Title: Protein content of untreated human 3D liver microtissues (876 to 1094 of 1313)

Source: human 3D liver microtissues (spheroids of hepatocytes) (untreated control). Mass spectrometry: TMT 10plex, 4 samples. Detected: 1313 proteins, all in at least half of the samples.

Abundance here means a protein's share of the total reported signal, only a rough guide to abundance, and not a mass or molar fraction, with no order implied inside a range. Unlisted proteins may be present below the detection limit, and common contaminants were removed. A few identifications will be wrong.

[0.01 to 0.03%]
Glycerol-3-phosphate dehydrogenase (A0A140VJK2); Serine/threonine-protein phosphatase (A0A140VJS9); Ubiquitin carboxyl-terminal hydrolase (A0A140VJZ1); Acetyl-CoA carboxylase (A2NX49); cDNA FLJ76079, highly similar to Homo sapiens lymphocyte-specific protein 1 (LSP1), mRNA (A8K2L4); cDNA FLJ77654, highly similar to Homo sapiens guanine nucleotide binding protein (G protein), beta polypeptide 4 (GNB4), mRNA (A8K3F6); cDNA FLJ75676, highly similar to Homo sapiens cytochrome P450, family 2, subfamily E, polypeptide 1(CYP2E1), mRNA (A8K457); cDNA FLJ78677, highly similar to Homo sapiens splicing factor 3b, subunit 3, 130kDa (SF3B3), mRNA (A8K6V3); cDNA FLJ78417, highly similar to Homo sapiens low density lipoprotein receptor-related protein associated protein 1 (LRPAP1), mRNA (A8K8F6); Apobec-1 complementation factor, isoform CRA_a (ACF) [A0A024QZM7]; Acyl-coenzyme A thioesterase 9, mitochondrial (ACOT9) [Q9Y305]; Lysosomal acid phosphatase (ACP2) [P11117]; Aminoacyl tRNA synthase complex-interacting multifunctional protein 1 (AIMP1) [Q12904]; Adenylate kinase isoenzyme 1 (AK1) [Q5T9B7]; Delta-1-pyrroline-5-carboxylate synthase (ALDH18A1) [P54886]; AP-2 complex subunit alpha-1 (AP2A1) [O95782]; Amyloid beta A4 precursor protein-binding family B member 1-interacting protein (APBB1IP) [Q7Z5R6]; Serum amyloid P-component (APCS) [P02743]; ARHG protein (ARHG) [Q6ICQ8]; ATP synthase F(1) complex subunit delta, mitochondrial (ATP5F1D) [P30049]; ATPase, H+ transporting, lysosomal 31kDa, V1 subunit E isoform 1 (ATP6V1E1) [Q53Y06]; Terpene cyclase/mutase family member (B2R694); Na(+)/H(+) exchange regulatory cofactor NHE-RF (B2R6A3); Glycerol-3-phosphate dehydrogenase (B2R6C0); cDNA, FLJ93365, highly similar to Homo sapiens KH domain containing, RNA binding, signal transduction associated 1 (KHDRBS1), mRNA (B2R7B5); Plasminogen (B2R7F8); cDNA, FLJ93585, highly similar to Homo sapiens PDZ domain containing 1 (PDZK1), mRNA (B2R7S7); cDNA, FLJ93632, highly similar to Homo sapiens heterogeneous nuclear ribonucleoprotein R (HNRPR), mRNA (B2R7W4); cDNA, FLJ94025, highly similar to Homo sapiens tripartite motif-containing 28 (TRIM28), mRNA (B2R8R5); cDNA, FLJ94230, highly similar to Homo sapiens thioredoxin-like 1 (TXNL1), mRNA (B2R960).
cDNA, FLJ95058, highly similar to Homo sapiens carnitine palmitoyltransferase 1A (liver) (CPT1A),nuclear gene encoding mitochondrial protein, mRNA (B2RAQ8); cDNA, FLJ95462, highly similar to Homo sapiens fatty-acid-Coenzyme A ligase, long-chain 3 (FACL3),mRNA (B2RBE0); Protein arginine N-methyltransferase 5 (B2RDD7); Phosphatidate cytidylyltransferase (B3KM95); cDNA FLJ56092, highly similar to Pentatricopeptide repeat protein 1 (B4DJ38); cDNA FLJ54492, highly similar to Eukaryotic translation initiation factor 4B (B4DRM3); cDNA FLJ56285, highly similar to ADP-ribosylation factor-like protein 8B (B4E1J8); Glucosylceramidase (B7Z6S9); Transcription factor BTF3 (BTF3) [P20290]; RNA transcription, translation and transport factor protein (C14orf166) [Q549M8]; PAT complex subunit CCDC47 (CCDC47) [Q96A33]; CD2-associated protein (CD2AP) [Q9Y5K6]; Tetraspanin (CD81) [A6NMH8]; Charged multivesicular body protein 5 (CHMP5) [Q9NZZ3]; Clathrin interactor 1 isoform 2 (CLINT1) [A0A0S2Z5H3]; Clustered mitochondria protein homolog (CLUH) [O75153]; Citrate lyase beta like, isoform CRA_a (CLYBL) [A0A024RE03]; 2',3'-cyclic-nucleotide 3'-phosphodiesterase (CNP) [P09543]; Cytochrome c oxidase subunit VIc, isoform CRA_a (COX6C) [A0A024R9B7]; Copine III, isoform CRA_a (CPNE3) [A0A024R994]; Cold shock domain containing E1, RNA-binding, isoform CRA_a (CSDE1) [A0A024R0E2]; Cysteine and glycine-rich protein 1 (CSRP1) [P21291]; Catenin beta-1 (CTNNB1) [A0A2R8Y5A3]; Cytochrome c1, heme protein, mitochondrial (CYC1) [P08574]; Cytochrome P450 2B6 (CYP2B6) [P20813]; Cytochrome P450, family 4, subfamily F, polypeptide 3, isoform CRA_b (CYP4F3) [A0A024R7I2]; Drebrin-like protein (DBNL) [Q9UJU6]; ATP-dependent RNA helicase DDX3X (DDX3X) [A0A0D9SF53]; Peroxisomal 2,4-dienoyl-CoA reductase [(3E)-enoyl-CoA-producing] (DECR2) [Q9NUI1]; Dehydrogenase/reductase SDR family member 4 (DHRS4) [Q9BTZ2].
Protein diaphanous homolog 1 (DIAPH1) [A0A0G2JH68]; Uncharacterized protein DKFZp686E1899 (DKFZp686E1899) [Q5HYL6]; Acetyltransferase component of pyruvate dehydrogenase complex (DLAT) [A0A024R3D8]; DnaJ homolog subfamily C member 3 (DNAJC3) [Q13217]; DnaJ homolog subfamily C member 8 (DNAJC8) [O75937]; Dipeptidyl peptidase 4 (DPP4) [P27487]; Endothelial differentiation-related factor 1 (EDF1) [O60869]; Eukaryotic translation initiation factor 3 subunit D (EIF3D) [O15371]; Eukaryotic translation initiation factor 3 subunit J (EIF3S1) [A0A024R5S5]; ELAV-like protein 1 (ELAVL1) [Q15717]; RNA-binding protein EWS (EWSR1) [Q01844]; 2-oxoisovalerate dehydrogenase subunit alpha (F5H5P2); Fatty acid-binding protein 5 (FABP5) [Q01469]; Fumarylacetoacetate hydrolase domain containing 2A, isoform CRA_a (FAHD2A) [A0A024RE27]; Protein FAM3C (FAM3C) [Q92520]; Family with sequence similarity 82, member C, isoform CRA_a (FAM82C) [A0A024R9P6]; Farnesyl pyrophosphate synthase (FDPS) [P14324]; Adrenodoxin, mitochondrial (FDX1) [P10109]; Glutamate--cysteine ligase catalytic subunit (GCLC) [A0A2R8YEL6]; Glutamate--cysteine ligase regulatory subunit (GCLM) [P48507]; Elongation factor G, mitochondrial (GFM1) [E5KND7]; Glutathione hydrolase 1 proenzyme (GGT1) [P19440]; Glutamine synthetase (GLUL) [A0A2R8YDT1]; Guanine nucleotide binding protein (G protein), beta polypeptide 1, isoform CRA_a (GNB1) [A0A024R056]; GrpE protein homolog 1, mitochondrial (GRPEL1) [Q9HAV7]; Glutathione S-transferase theta-1 (GSTT1) [P30711]; Hydroxyacylglutathione hydrolase, mitochondrial (HAGH) [Q16775]; Heme binding protein 1, isoform CRA_a (HEBP1) [A0A024RAS8]; Epididymis secretory sperm binding protein Li 132P (HEL-S-132P) [V9HWC4]; Signal recognition particle subunit SRP72 (HEL103) [V9HWK0].
HLA class II histocompatibility antigen, DQ beta 1 chain (HLA-DQB1) [P01920]; Heme oxygenase 2 (HMOX2) [A0A087WT44]; Heterogeneous nuclear ribonucleoprotein F (HNRNPF) [P52597]; Heterogeneous nuclear ribonucleoprotein H (HNRNPH1) [D6RAM1]; Heterogeneous nuclear ribonucleoprotein H3 (HNRNPH3) [P31942]; Heterogeneous nuclear ribonucleoprotein U-like protein 2 (HNRNPUL2) [Q1KMD3]; Interleukin enhancer-binding factor 2 (ILF2) [Q12905]; Integrin beta-2 (ITGB2) [P05107]; Kinesin-like protein KIF13A (KIF13A) [A0A1B0GUA8]; Kinesin-like protein KIF20B (KIF20B) [Q96Q89]; Tyrosine-protein kinase receptor (KIF5B-ALK) [C1PHA2]; Galectin (LGALS8) [A0A024R3X1]; Leucine-rich repeat flightless-interacting protein 1 (LRRFIP1) [Q32MZ4]; Core histone macro-H2A.1 (MACROH2A1) [O75367]; Myristoylated alanine-rich C-kinase substrate (MARCKS) [P29966]; Methylcrotonoyl-CoA carboxylase beta chain, mitochondrial (MCCC2) [Q9HCC0]; Monoglyceride lipase (MGLL) [A0A0C4DFN3]; Neutral cholesterol ester hydrolase 1 (NCEH1) [A0A0A0MTJ9]; NADH dehydrogenase [ubiquinone] iron-sulfur protein 2, mitochondrial (NDUFS2) [O75306]; NSFL1 cofactor p47 (NSFL1C) [Q9UNZ2]; Nuclear ubiquitous casein and cyclin-dependent kinase substrate 1 (NUCKS1) [Q9H1E3]; 5-oxoprolinase (ATP-hydrolysing) (OPLAH) [A7E261]; Oxysterol-binding protein 1 (OSBP) [P22059]; Oxidase (Cytochrome c) assembly 1-like (OXA1L) [Q2M1J6]; Protein kinase C and casein kinase substrate in neurons protein 2 (PACSIN2) [Q9UNF0]; Poly(rC)-binding protein 1 (PCBP1) [Q15365]; 28 kDa heat- and acid-stable phosphoprotein (PDAP1) [Q13442]; Protein disulfide-isomerase A5 (PDIA5) [Q14554]; Pyridoxal-dependent decarboxylase domain-containing protein 1 (PDXDC1) [H3BND4]; Peroxisomal trans-2-enoyl-CoA reductase (PECR) [Q9BY49].
Group XIIB secretory phospholipase A2-like protein (PLA2G12B) [Q9BX93]; Phospholipase A-2-activating protein (PLAA) [Q9Y263]; Protein PML (PML) [P29590]; Periplakin (PPL) [O60437]; Protein phosphatase 1, regulatory subunit 7, isoform CRA_b (PPP1R7) [A0A140VK83]; 5'-AMP-activated protein kinase catalytic subunit alpha-1 (PRKAA1) [Q13131]; Protein PRRC1 (PRRC1) [Q96M27]; Proteasome subunit beta type (PSM8) [X5CMJ9]; 26S proteasome non-ATPase regulatory subunit 13 (PSMD13) [A0A087WUL9]; 26S proteasome non-ATPase regulatory subunit 6 (PSMD6) [Q15008]; 26S proteasome non-ATPase regulatory subunit 8 (PSMD8) [P48556]; Prostaglandin E synthase 3 (Cytosolic), isoform CRA_c (PTGES3) [B3KUY2]; Cathepsin B (Q6LAF9); Delta-aminolevulinic acid dehydratase (Q6ZMU0); Dolichyl-phosphate beta-glucosyltransferase (Q9HC03); Queuosine 5'-phosphate N-glycosylase/hydrolase (QNG1) [Q5T6V5]; RAB6A, member RAS oncogene family, isoform CRA_b (RAB6A) [A0A024R5H8]; Ras-related protein Rab-8A (RAB8A) [P61006]; Reticulocalbin-1 (RCN1) [Q15293]; Ras homolog gene family, member A, isoform CRA_a (RHOA) [A0A024R324]; Rho-related GTP-binding protein RhoB (RHOB) [P62745]; Serine dehydratase-like, isoform CRA_a (SDSL) [A0A024RBL2]; SEC14-like 2 (S. cerevisiae), isoform CRA_b (SEC14L2) [A0A024R1I5]; SERPINE1 mRNA binding protein 1, isoform CRA_d (SERBP1) [D3DQ70]; Splicing factor 3B subunit 1 (SF3B1) [O75533]; Splicing factor, arginine/serine-rich 4, isoform CRA_b (SFRS4) [A8K644]; Sialate O-acetylesterase (SIAE) [Q9HAT2]; Spermine synthase (SMS) [P52788]; Gamma-synuclein (SNCG) [O76070]; Signal recognition particle subunit SRP68 (SRP68) [Q9UHB9].
Signal recognition particle receptor subunit alpha (SRPRA) [P08240]; Signal recognition particle receptor subunit beta (SRPRB) [Q9Y5M8]; Serine/arginine-rich splicing factor 2 (SRSF2) [Q01130]; STIM1L (STIM1) [G0XQ39]; Calcium load-activated calcium channel (TMCO1) [Q9UM00]; Thioredoxin-related transmembrane protein 1 (TMX1) [Q9H3N1]; Thioredoxin domain-containing protein 12 (TXNDC12) [O95881]; Ubiquitin-conjugating enzyme E2 K (UBE2K) [P61086]; UDP-glucuronosyltransferase (UGT1A9) [Q5DSZ5]; Urocanate hydratase (UROC1) [Q96N76]; Vacuolar protein sorting-associated protein 26A (VPS26A) [O75436]; Xaa-Pro aminopeptidase 1 (XPNPEP1) [Q9NQW7]; 14-3-3 protein theta (YWHAQ) [P27348].

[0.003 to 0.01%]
Testis tissue sperm-binding protein Li 76m (A0A140VKF9); Group XIIA secretory phospholipase A2 (A0A2R8Y3M9); PC1/MRPS28 fusion protein (A5Y5A3); cDNA FLJ76962, highly similar to Homo sapiens nucleolar protein 5A (56kDa with KKE/D repeat) (NOL5A), mRNA (A8K9K6); ATP-binding cassette sub-family B member 7 isoform 1 (ABCB7) [A0A0S2Z2Z3]; ATP-binding cassette sub-family C member 2 (ABCC2) [Q92887]; Protein AMBP (AMBP) [P02760]; cDNA, FLJ92490, highly similar to Homo sapiens RAB32, member RAS oncogene family (RAB32), mRNA (B2R5I8); cDNA, FLJ92974, highly similar to Homo sapiens methylmalonic aciduria (cobalamin deficiency) type B(MMAB), mRNA (B2R6J3); Acyl-coenzyme A oxidase (B2R856); cDNA, FLJ94551 (B2R9T9); cDNA FLJ32487 fis, clone SKNSH1000002, highly similar to Prostaglandin E synthase 2 (B3KPZ2); cDNA FLJ59630, highly similar to Growth hormone-inducible transmembrane protein (B4DPG9); cDNA FLJ54776, highly similar to Cell division control protein 42 homolog (B4E1U9); cDNA FLJ51188, highly similar to N-acetylglucosamine-6-sulfatase (EC3.1.6.14) (B4E284); cDNA FLJ59614, highly similar to Ubiquitin fusion degradation protein 1 homolog (B4E3I3); cDNA FLJ56420, highly similar to Aspartyl aminopeptidase (B7Z7F0); C4b-binding protein alpha chain (C4BPA) [P04003]; Dolichol-phosphate mannosyltransferase subunit 1 (DPM1) [H0Y368]; Emerin (EMD) [P50402]; Erlin-2 (ERLIN2) [O94905]; Flotillin-2 (FLOT2) [E7EMK3]; Glycerol kinase (GK) [P32189]; Eukaryotic peptide chain release factor GTP-binding subunit ERF3B (GSPT2) [Q8IYD1]; Histone H2AX (H2AX) [P16104]; Histone H2B type 1-L (H2BC13) [Q99880]; ITGAV protein (ITGAV) [A5YM53]; Ketohexokinase (KHK) [P50053].
Kinesin-like protein KIF13B (KIF13B) [Q9NQT8]; Kinectin 1 (Kinesin receptor), isoform CRA_a (KTN1) [A0A024R663]; Putative RNA-binding protein Luc7-like 2 (LUC7L2) [A0A0A6YYJ8]; Nucleoside diphosphate kinase A (NME1) [P15531]; Nucleolar protein 58 (NOP58) [Q9Y2X3]; NAD-capped RNA hydrolase NUDT12 (NUDT12) [Q9BQG2]; Pterin-4-alpha-carbinolamine dehydratase (PCBD1) [P61457]; Serum paraoxonase/lactonase 3 (PON3) [Q15166]; Phosphopantothenate--cysteine ligase (PPCS) [Q9HAB8]; 26S proteasome non-ATPase regulatory subunit 9 (PSMD9) [O00233]; Fus-like protein (Q13344); Trifunctional purine biosynthetic protein adenosine-3 (Q59HH3); Ras-related protein Rap-2b (RAP2B) [P61225]; Small ribosomal subunit protein eS4, Y isoform 1 (RPS4Y1) [P22090]; Ras suppressor protein 1 (RSU1) [Q15404]; Phosphatidylinositol-3-phosphatase SAC1 (SACM1L) [Q9NTJ5]; Protein SCO2 homolog, mitochondrial (SCO2) [O43819]; Signal peptidase complex catalytic subunit SEC11 (SEC11L1) [A0A024RC78]; SPATS2-like protein (SPATS2L) [Q9NUQ6]; Sulfiredoxin-1 (SRXN1) [Q9BYN0]; Sulfotransferase 1B1 (SULT1B1) [O43704]; TAR DNA binding protein, isoform CRA_b (TARDBP) [A0A024R4E2]; Transmembrane protein 214 (TMEM214) [Q6NUQ4]; Tropomyosin alpha-4 chain (TPM4) [P67936]; Thioredoxin reductase 2, mitochondrial (TXNRD2) [Q9NNW7]; UDP-glucuronosyltransferase 2B17 (UGT2B17) [O75795]; Vasodilator-stimulated phosphoprotein isoform 1 (VASP) [A0A024R0V4]; Exportin-1 (XPO1) [O14980].